Homo sapiens IGLV5-45 (Immunoglobulin lambda variable 5-45)

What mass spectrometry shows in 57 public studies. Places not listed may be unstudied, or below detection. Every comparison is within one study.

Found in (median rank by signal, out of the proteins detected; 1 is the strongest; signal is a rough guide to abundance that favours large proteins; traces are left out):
follicular fluid  no. 270 of 980 (1 study)
blood serum  no. 210 of 440 (9 studies, middle half 190 to 220)
surgical drain fluid  no. 420 of 1700 (1 study)
blood plasma  no. 230 of 450 (20 studies, middle half 170 to 250)
drain fluid  no. 430 of 1500 (1 study)
bronchoalveolar lavage fluid  no. 500 of 1400 (2 studies, 380 to 630)
nasal secretions  no. 530 of 1400 (1 study)
cerebrospinal fluid  no. 530 of 1300 (5 studies, 450 to 800)
tear fluid  no. 840 of 2700 (4 studies, 640 to 1200)
urine  no. 1100 of 2300 (4 studies, 420 to 1500)
skull  no. 1500 of 3300 (1 study)
colorectal tumor  no. 5300 of 10000 (1 study)
melanoma  no. 4500 of 7300 (1 study)
ovarian tumor  no. 5300 of 8900 (1 study)
head and neck squamous cell carcinoma tumor  no. 5700 of 9200 (1 study)

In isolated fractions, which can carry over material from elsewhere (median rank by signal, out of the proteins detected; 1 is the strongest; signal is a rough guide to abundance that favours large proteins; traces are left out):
blood plasma, extracellular vesicles  no. 260 of 1200 (4 studies, 130 to 660)
blood plasma, depleted of abundant proteins  no. 450 of 2200 (1 study)
urine, extracellular vesicles  no. 520 of 2800 (2 studies, 480 to 550)

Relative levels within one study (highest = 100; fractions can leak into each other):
fractions of blood plasma: extracellular vesicles 100, whole 81

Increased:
3 months postpartum vs third trimester of pregnancy, in serum from mothers in a mother-infant cohort: 1.5-fold (n=22)
12 months of age vs 3 months of age, in serum from infants in a mother-infant cohort: 1.6-fold (n=22)
CKD stage 3 vs healthy controls, in urine of adult people: 8.1-fold (n=6)
CKD stage 5 vs healthy controls, in urine of adult people: 5.4-fold (n=6)
reconditioning with whole blood vs decellularized, in tissue-engineered human veins: 8.9-fold (n=15)